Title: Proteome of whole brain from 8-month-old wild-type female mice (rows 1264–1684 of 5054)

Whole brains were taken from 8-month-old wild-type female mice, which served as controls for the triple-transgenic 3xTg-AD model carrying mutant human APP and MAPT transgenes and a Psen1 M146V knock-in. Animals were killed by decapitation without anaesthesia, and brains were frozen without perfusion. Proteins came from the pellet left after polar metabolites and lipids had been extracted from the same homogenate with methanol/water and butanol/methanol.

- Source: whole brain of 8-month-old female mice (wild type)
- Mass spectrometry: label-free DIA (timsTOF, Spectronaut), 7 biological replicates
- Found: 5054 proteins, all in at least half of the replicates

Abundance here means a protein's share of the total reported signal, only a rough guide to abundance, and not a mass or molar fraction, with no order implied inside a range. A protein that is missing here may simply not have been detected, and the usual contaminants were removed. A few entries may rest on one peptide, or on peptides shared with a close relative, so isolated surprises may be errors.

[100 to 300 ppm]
symbol	description
Acadm	Medium-chain specific acyl-CoA dehydrogenase, mitochondrial
Adgrl3	Adhesion G protein-coupled receptor L3
Agrn	Agrin
Arhgap32	Rho GTPase-activating protein 32
Arhgap35	Rho GTPase-activating protein 35
Arl6ip5	PRA1 family protein 3
Atad3a	ATPase family AAA domain-containing protein 3A
Atp5mk	ATP synthase F(0) complex subunit k, mitochondrial
Blmh	Bleomycin hydrolase
Brk1	Protein BRICK1
Chl1	Neural cell adhesion molecule L1-like protein
Ckap4	Cytoskeleton-associated protein 4
Cnksr2	Connector enhancer of kinase suppressor of ras 2
Cracdl	Capping protein-inhibiting regulator of actin-like
Crkl	Crk-like protein
Cryz	Quinone oxidoreductase
Csde1	Cold shock domain-containing protein E1
Cul5	Cullin-5
Cyp46a1	Cholesterol 24-hydroxylase
Diras1	GTP-binding protein Di-Ras1
Dnajc11	DnaJ homolog subfamily C member 11
Dnpep	Aspartyl aminopeptidase
Dync1li2	Cytoplasmic dynein 1 light intermediate chain 2
Eci1	Enoyl-CoA delta isomerase 1, mitochondrial
Eif3l	Eukaryotic translation initiation factor 3 subunit L
Eif4g1	Eukaryotic translation initiation factor 4 gamma 1
Eml2	Echinoderm microtubule-associated protein-like 2
G3bp2	Ras GTPase-activating protein-binding protein 2
Gabra1	Gamma-aminobutyric acid receptor subunit alpha-1
Gart	Trifunctional purine biosynthetic protein adenosine-3
Gmfb	Glia maturation factor beta
Gopc	Golgi-associated PDZ and coiled-coil motif-containing protein
Gpx1	Glutathione peroxidase 1
Gss	Glutathione synthetase
Gtpbp1	GTP-binding protein 1
H2az1/H2az2	Histone H2A.Z
Hnrnpr	Heterogeneous nuclear ribonucleoprotein R
Hycc2	Hyccin 2
Kpna4	Importin subunit alpha-3
Lars1	Leucine--tRNA ligase, cytoplasmic
Lingo1	Leucine-rich repeat and immunoglobulin-like domain-containing nogo receptor-interacting protein 1
Ly6h	Lymphocyte antigen 6H
Map2k4	Dual specificity mitogen-activated protein kinase kinase 4
Mars1	Methionine--tRNA ligase, cytoplasmic
Mccc1	Methylcrotonoyl-CoA carboxylase subunit alpha, mitochondrial
Mtch1	Mitochondrial carrier homolog 1
Mtx1	Metaxin-1
Ndufb1	NADH dehydrogenase [ubiquinone] 1 beta subcomplex subunit 1
Nebl	LIM zinc-binding domain-containing Nebulette
Nfs1	Cysteine desulfurase
Nmral1	NmrA-like family domain-containing protein 1
Ntrk2	BDNF/NT-3 growth factors receptor
Oga	Protein O-GlcNAcase
Pa2g4	Proliferation-associated protein 2G4
Pdcd5	Programmed cell death protein 5
Pdcd6	Programmed cell death protein 6
Pdia4	Protein disulfide-isomerase A4
Pfas	Phosphoribosylformylglycinamidine synthase
Phactr1	Phosphatase and actin regulator 1
Pin1	Peptidyl-prolyl cis-trans isomerase NIMA-interacting 1
Pitpnm2	Membrane-associated phosphatidylinositol transfer protein 2
Plxnb1	Plexin-B1
Ppp1ca	Serine/threonine-protein phosphatase PP1-alpha catalytic subunit
Psma4	Proteasome subunit alpha type-4
Psmb4	Proteasome subunit beta type-4
Psmd12	26S proteasome non-ATPase regulatory subunit 12
Psmd3	26S proteasome non-ATPase regulatory subunit 3
Rab11fip5	Rab11 family-interacting protein 5
Rgs6	Regulator of G-protein signaling 6
Rhot1	Mitochondrial Rho GTPase 1
Rmdn3	Regulator of microtubule dynamics protein 3
Rpl23a	Large ribosomal subunit protein uL23
Rpl26	Large ribosomal subunit protein uL24
Rps11	Small ribosomal subunit protein uS17
Ruvbl1	RuvB-like 1
Scai	Protein SCAI
Sf3b2	Splicing factor 3B subunit 2
Slc27a4	Long-chain fatty acid transport protein 4
Syn3	Synapsin-3
Tagln2	Transgelin-2
Tars1	Threonine--tRNA ligase 1, cytoplasmic
Tbc1d24	TBC1 domain family member 24
Tcerg1	Transcription elongation regulator 1
Tecr	Very-long-chain enoyl-CoA reductase
Tfg	TFG protein
Timm13	Mitochondrial import inner membrane translocase subunit Tim13
Tjp2	Tight junction protein 2
Tmed10	Transmembrane emp24 domain-containing protein 10
Tollip	Toll-interacting protein
Tpd52l2	Tumor protein D54
Txnrd1	Thioredoxin reductase 1, cytoplasmic
U2af2	Splicing factor U2AF 65 kDa subunit
Uggt1	UDP-glucose:glycoprotein glucosyltransferase 1
Vps11	Vacuolar protein sorting-associated protein 11 homolog
Vps51	Vacuolar protein sorting-associated protein 51 homolog
Vwa5a	von Willebrand factor A domain-containing protein 5A
Xpo7	Exportin-7
Ykt6	Synaptobrevin homolog YKT6

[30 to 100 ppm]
gene	protein name
Abcb7	Iron-sulfur clusters transporter ABCB7, mitochondrial
Ablim2	Actin-binding LIM protein 2
Acot11	Acyl-coenzyme A thioesterase 11
Actbl2	Beta-actin-like protein 2
Acy1	N-acyl-L-amino-acid amidohydrolase
Adam23	Disintegrin and metalloproteinase domain-containing protein 23
Adap1	ArfGAP with dual PH domains 1
Adcy5	Adenylate cyclase type 5
Adcy9	Adenylate cyclase type 9
Adgrl1	Adhesion G protein-coupled receptor L1
Adprh	ADP-ribosylhydrolase ARH1
Afdn	Afadin
Ahnak	AHNAK nucleoprotein (desmoyokin)
Ajm1	Apical junction component 1 homolog
Akap12	A-kinase anchor protein 12
Akap5	A-kinase anchor protein 5
Akr7a2	Aflatoxin B1 aldehyde reductase member 2
Aldh18a1	Delta-1-pyrroline-5-carboxylate synthase
Aldh1b1	Aldehyde dehydrogenase X, mitochondrial
Aldh3a2	Aldehyde dehydrogenase family 3 member A2
Aldh4a1	Delta-1-pyrroline-5-carboxylate dehydrogenase, mitochondrial
Alg2	Alpha-1,3/1,6-mannosyltransferase ALG2
Anxa2	Annexin A2
Ap3m2	AP-3 complex subunit mu-2
Apeh	Acylamino-acid-releasing enzyme
Api5	Apoptosis inhibitor 5
App	Amyloid-beta precursor protein
Arfgef1	Brefeldin A-inhibited guanine nucleotide-exchange protein 1
Arfgef3	Brefeldin A-inhibited guanine nucleotide-exchange protein 3
Arl8a	ADP-ribosylation factor-like protein 8A
Armc1	Armadillo repeat-containing protein 1
Asns	Asparagine synthetase [glutamine-hydrolyzing]
Aspa	Aspartoacylase
Atad1	Outer mitochondrial transmembrane helix translocase
Atg7	Ubiquitin-like modifier-activating enzyme ATG7
Atox1	Copper transport protein ATOX1
Bpnt1	3'(2'),5'-bisphosphate nucleotidase 1
C2cd2l	Phospholipid transfer protein C2CD2L
Ca1	Carbonic anhydrase 1
Cacna2d3	Voltage-dependent calcium channel subunit alpha-2/delta-3
Calu	Calumenin
Camk1	Calcium/calmodulin-dependent protein kinase type 1
Camsap1	Calmodulin-regulated spectrin-associated protein 1
Caprin1	Caprin-1
Cat	Catalase
Cd200	OX-2 membrane glycoprotein
Cdc37	Hsp90 co-chaperone Cdc37
Ces1c	Carboxylesterase 1C
Chchd6	MICOS complex subunit Mic25
Chp1	Calcineurin B homologous protein 1
Cisd2	CDGSH iron-sulfur domain-containing protein 2
Clic4	Chloride intracellular channel protein 4
Clint1	Clathrin interactor 1
Clpp	ATP-dependent Clp protease proteolytic subunit, mitochondrial
Clybl	Citramalyl-CoA lyase, mitochondrial
Cmas	N-acylneuraminate cytidylyltransferase
Cnot1	CCR4-NOT transcription complex subunit 1
Coasy	Bifunctional coenzyme A synthase
Copb2	Coatomer subunit beta'
Copg1	Coatomer subunit gamma-1
Cops3	COP9 signalosome complex subunit 3
Cops5	COP9 signalosome complex subunit 5
Cops6	COP9 signalosome complex subunit 6
Cpne1	Copine-1
Cryab	Alpha-crystallin B chain
Cst3	Cystatin-C
Cul1	Cullin-1
Cuta	Protein CutA
Cyth2	Cytohesin-2
Daam2	Disheveled-associated activator of morphogenesis 2
Dbt	Lipoamide acyltransferase component of branched-chain alpha-keto acid dehydrogenase complex, mitochondrial
Dclk2	Serine/threonine-protein kinase DCLK2
Dcps	m7GpppX diphosphatase
Dctn3	Dynactin subunit 3
Dctn4	Dynactin subunit 4
Ddah2	Putative hydrolase DDAH2
Dgkb	Diacylglycerol kinase beta
Dhx15	ATP-dependent RNA helicase DHX15
Dip2a	Disco-interacting protein 2 homolog A
Dlgap1	Disks large-associated protein 1
Dlgap3	Disks large-associated protein 3
Dlgap4	Disks large-associated protein 4
Dock3	Dedicator of cytokinesis protein 3
Dock9	Dedicator of cytokinesis protein 9
Dpp10	Inactive dipeptidyl peptidase 10
Dpp3	Dipeptidyl peptidase 3
Dusp3	Dual specificity protein phosphatase 3
Dynll1	Dynein light chain 1, cytoplasmic
Dynlrb1	Dynein light chain roadblock-type 1
Echdc1	Ethylmalonyl-CoA decarboxylase
Efr3b	Protein EFR3 homolog B
Ehd4	EH domain-containing protein 4
Eif2s3x	Eukaryotic translation initiation factor 2 subunit 3, X-linked
Eif3b	Eukaryotic translation initiation factor 3 subunit B
Eif3e	Eukaryotic translation initiation factor 3 subunit E
Eif3f	Eukaryotic translation initiation factor 3 subunit F
Eif4b	Eukaryotic translation initiation factor 4B
Eif4g2	Eukaryotic translation initiation factor 4 gamma 2
Eif4g3	Eukaryotic translation initiation factor 4 gamma 3
Eif5	Eukaryotic translation initiation factor 5
Elmo2	Engulfment and cell motility protein 2
Elob	Elongin-B
Eps15	Epidermal growth factor receptor substrate 15
Erh	Enhancer of rudimentary homolog
Ermn	Ermin
Esyt1	Extended synaptotagmin-1
Exoc4	Exocyst complex component 4
Exoc5	Exocyst complex component 5
Exoc7	Exocyst complex component 7
Exoc8	Exocyst complex component 8
Ezr	Ezrin
FAM120A	Constitutive coactivator of PPAR-gamma-like protein 1
Fam98b	Protein FAM98B
Farsa	Phenylalanine--tRNA ligase alpha subunit
Fech	Ferrochelatase, mitochondrial
Fermt2	Fermitin family homolog 2
Fga	Fibrinogen alpha chain
Fgg	Fibrinogen gamma chain
Fkbp3	Peptidyl-prolyl cis-trans isomerase FKBP3
Flnb	Filamin-B
Gaa	Lysosomal alpha-glucosidase
Gabbr2	Gamma-aminobutyric acid type B receptor subunit 2
Gap43	Neuromodulin
Gapvd1	GTPase-activating protein and VPS9 domain-containing protein 1
Gclc	Glutamate--cysteine ligase catalytic subunit
Gfm1	Elongation factor G, mitochondrial
Ggt7	Glutathione hydrolase 7
Gja1	Gap junction alpha-1 protein
Glrx	Glutaredoxin-1
Gng4	Guanine nucleotide-binding protein G(I)/G(S)/G(O) subunit gamma-4
Gng7	Guanine nucleotide-binding protein G(I)/G(S)/G(O) subunit gamma-7
Gpc1	Glypican-1
Gpx4	Phospholipid hydroperoxide glutathione peroxidase GPX4
Grid2	Glutamate receptor ionotropic, delta-2
Gspt1	Eukaryotic peptide chain release factor GTP-binding subunit ERF3A
Gsr	Glutathione reductase, mitochondrial
Gstz1	Maleylacetoacetate isomerase
Hapln4	Hyaluronan and proteoglycan link protein 4
Hdhd3	Haloacid dehalogenase-like hydrolase domain-containing protein 3
Hectd4	HECT domain E3 ubiquitin protein ligase 4
Hgs	Hepatocyte growth factor-regulated tyrosine kinase substrate
Hint2	Adenosine 5'-monophosphoramidase HINT2
Hnrnpab	Heterogeneous nuclear ribonucleoprotein A/B
Hnrnpdl	Heterogeneous nuclear ribonucleoprotein D-like
Hnrnpll	Heterogeneous nuclear ribonucleoprotein L-like
Hook3	Protein Hook homolog 3
Hpx	Hemopexin
Iqsec2	IQ motif and SEC7 domain-containing protein 2
Ivd	Isovaleryl-CoA dehydrogenase, mitochondrial
Kalrn	Kalirin
Kars1	Lysine--tRNA ligase
Kgd4	Alpha-ketoglutarate dehydrogenase component 4
Khdrbs1	KH domain-containing, RNA-binding, signal transduction-associated protein 1
Ktn1	Kinectin
Lama5	Laminin subunit alpha-5
Lrpap1	Alpha-2-macroglobulin receptor-associated protein
Lrrc40	Leucine-rich repeat-containing protein 40
Lypla1	Acyl-protein thioesterase 1
Lypla2	Acyl-protein thioesterase 2
Map1s	Microtubule-associated protein 1S
Map6d1	MAP6 domain-containing protein 1
Map7d1	MAP7 domain-containing protein 1
Mapk10	Mitogen-activated protein kinase
Marcks	Myristoylated alanine-rich C-kinase substrate
Mark2	Serine/threonine-protein kinase MARK2
Mat2a	S-adenosylmethionine synthase isoform type-2
Mccc2	Methylcrotonoyl-CoA carboxylase beta chain, mitochondrial
Mobp	Myelin-associated oligodendrocyte basic protein
Mocs3	Adenylyltransferase and sulfurtransferase MOCS3
Mpp1	55 kDa erythrocyte membrane protein
Mprip	Myosin phosphatase Rho-interacting protein
Msn	Moesin
Mtco1	Cytochrome c oxidase subunit 1
Mtx3	Metaxin
Nceh1	Neutral cholesterol ester hydrolase 1
Ndrg1	Protein NDRG1
Ndrg4	Protein NDRG4
Ndufb7	NADH dehydrogenase [ubiquinone] 1 beta subcomplex subunit 7
Nedd4	E3 ubiquitin-protein ligase NEDD4
Neo1	Neogenin
Niban2	Protein Niban 2
Npm1	Nucleophosmin
Nras	GTPase NRas
Nucb1	Nucleobindin-1
Nudcd3	NudC domain-containing protein 3
Numa1	Nuclear mitotic apparatus protein 1
Numbl	Numb-like protein
Ociad1	OCIA domain-containing protein 1
Osbp	Oxysterol-binding protein 1
Osbpl1a	Oxysterol-binding protein-related protein 1
Pam	Peptidyl-glycine alpha-amidating monooxygenase
Pcnp	PEST proteolytic signal-containing nuclear protein
Pcyox1	Prenylcysteine oxidase 1
Pdap1	28 kDa heat- and acid-stable phosphoprotein
Pdk3	[Pyruvate dehydrogenase (acetyl-transferring)] kinase isozyme 3, mitochondrial
Pdxdc1	Pyridoxal-dependent decarboxylase domain-containing protein 1
Pepd	Xaa-Pro dipeptidase
Pip4k2c	Phosphatidylinositol 5-phosphate 4-kinase type-2 gamma
Pitrm1	Presequence protease, mitochondrial
Plcl1	Inactive phospholipase C-like protein 1
Pld3	5'-3' exonuclease PLD3
Plpp3	Phospholipid phosphatase 3
Plxna1	Plexin-A1
Pmm1	Phosphomannomutase 1
Pmpca	Mitochondrial-processing peptidase subunit alpha
Ppp1r12a	Protein phosphatase 1 regulatory subunit 12A
Ppp2r5c	Serine/threonine-protein phosphatase 2A 56 kDa regulatory subunit gamma isoform
Praf2	PRA1 family protein 2
Prkcd	Protein kinase C delta type
Prmt1	Protein arginine N-methyltransferase 1
Prpf19	Pre-mRNA-processing factor 19
Prpsap2	Phosphoribosyl pyrophosphate synthase-associated protein 2
Prune1	Exopolyphosphatase PRUNE1
Psma2	Proteasome subunit alpha type-2
Psmb5	Proteasome subunit beta type-5
Psmb6	Proteasome subunit beta type-6
Psmc4	26S proteasome regulatory subunit 6B
Psmc5	26S proteasome regulatory subunit 8
Psmd4	26S proteasome non-ATPase regulatory subunit 4
Psme1	Proteasome activator complex subunit 1
Ptgr2	Prostaglandin reductase 2
Ptk2	Non-specific protein-tyrosine kinase
Ptpn23	Tyrosine-protein phosphatase non-receptor type 23
Qars1	Glutamine--tRNA ligase
Rab21	Ras-related protein Rab-21
Rab5a	Ras-related protein Rab-5A
Rab5b	Ras-related protein Rab-5B
Rabep1	Rab GTPase-binding effector protein 1
Rabgap1	Rab GTPase-activating protein 1
Rad23b	UV excision repair protein RAD23 homolog B
Ranbp1	Ran-specific GTPase-activating protein
Ranbp2	E3 SUMO-protein ligase RanBP2
Rap1gap2	Rap1 GTPase-activating protein 2
Rap2b	Ras-related protein Rap-2b
Rapgef4	Rap guanine nucleotide exchange factor 4
Rasa3	Ras GTPase-activating protein 3
Rbm14	RNA-binding protein 14
Rbmxl1	RNA binding motif protein, X-linked-like-1
Rcn2	Reticulocalbin-2
Rpl22	Large ribosomal subunit protein eL22
Rpl23	Large ribosomal subunit protein uL14
Rpn2	Dolichyl-diphosphooligosaccharide--protein glycosyltransferase subunit 2
Rps20	Small ribosomal subunit protein uS10
Rps6ka2	Ribosomal protein S6 kinase alpha-2
Rps7	Small ribosomal subunit protein eS7
Ruvbl2	RuvB-like 2
Sec14l2	SEC14-like protein 2
Sec22b	Vesicle-trafficking protein SEC22b
Sec23a	Protein transport protein Sec23A
Sec24c	Sec24-related gene family, member C (S. cerevisiae)
Serpina3k	Serine protease inhibitor A3K
Serpinb6	Serpin B6
Setd7	Histone-lysine N-methyltransferase SETD7
Sez6l2	Seizure 6-like protein 2
Sgta	Small glutamine-rich tetratricopeptide repeat-containing protein alpha
Sh3bgrl	Adapter Sh3bgrl
Sh3gl3	Endophilin-A3
Sik3	Serine/threonine-protein kinase SIK3
Sipa1l1	Signal-induced proliferation-associated 1-like protein 1
Skt	Sickle tail protein
Slc25a18	Mitochondrial glutamate carrier 2
Slc25a23	Mitochondrial adenyl nucleotide antiporter SLC25A23
Slc44a1	Choline transporter-like protein 1
Slc4a1	Band 3 anion transport protein
Slc4a10	Sodium-driven chloride bicarbonate exchanger
Slc6a9	Sodium- and chloride-dependent glycine transporter 1
Smap2	Stromal membrane-associated protein 2
Sms	Spermine synthase
Sncg	Gamma-synuclein
Snta1	Alpha-1-syntrophin
Snx12	Sorting nexin-12
Snx2	Sorting nexin-2
Snx4	Sorting nexin-4
Sparcl1	SPARC-like protein 1
Src	Proto-oncogene tyrosine-protein kinase Src
Srr	Serine racemase
Srsf2	Serine/arginine-rich splicing factor 2
Ssb	Lupus La protein homolog
Stk39	STE20/SPS1-related proline-alanine-rich protein kinase
Stoml2	Stomatin-like protein 2, mitochondrial
Strn3	Striatin-3
Strn4	Striatin-4
Stub1	E3 ubiquitin-protein ligase CHIP
Stx7	Syntaxin-7
Stxbp5l	Syntaxin-binding protein 5-like
Suclg2	Succinate--CoA ligase [GDP-forming] subunit beta, mitochondrial
Sult4a1	Sulfotransferase 4A1
Tbcb	Tubulin-folding cofactor B
Tecpr1	Tectonin beta-propeller repeat-containing protein 1
Tfam	Transcription factor A, mitochondrial
Timm29	Mitochondrial import inner membrane translocase subunit Tim29
Timm9	Mitochondrial import inner membrane translocase subunit Tim9
Tiprl	TIP41-like protein
Tmpo	Lamina-associated polypeptide 2, isoforms beta/delta/epsilon/gamma
Tmx1	Thioredoxin-related transmembrane protein 1
Tmx3	Protein disulfide-isomerase TMX3
Tmx4	Thioredoxin-related transmembrane protein 4
Tnc	Tenascin
Tnks1bp1	182 kDa tankyrase-1-binding protein
Top2b	DNA topoisomerase 2-beta
Tpd52	Tumor protein D52
Tprg1l	Tumor protein p63-regulated gene 1-like protein
Trappc3	Trafficking protein particle complex subunit 3
Ttr	Transthyretin
Twf1	Twinfilin-1
Uba2	SUMO-activating enzyme subunit 2
Uba6	Ubiquitin-like modifier-activating enzyme 6
Usp15	Ubiquitin carboxyl-terminal hydrolase 15
Utrn	Utrophin
Vcpip1	Ubiquitinyl hydrolase 1
Vps13c	Intermembrane lipid transfer protein VPS13C
Vps26a	Vacuolar protein sorting-associated protein 26A
Vps26b	Vacuolar protein sorting-associated protein 26B
Vps29	Vacuolar protein sorting-associated protein 29
Vps45	Vacuolar protein sorting-associated protein 45
Vps4b	Vacuolar protein sorting-associated protein 4B
Vps52	Vacuolar protein sorting-associated protein 52 homolog
Wasl	Actin nucleation-promoting factor WASL
Wdfy3	WD repeat and FYVE domain-containing protein 3
Wdr13	WD repeat-containing protein 13
Wdr48	WD repeat-containing protein 48
Wdr77	Methylosome protein WDR77
Wrnip1	ATPase WRNIP1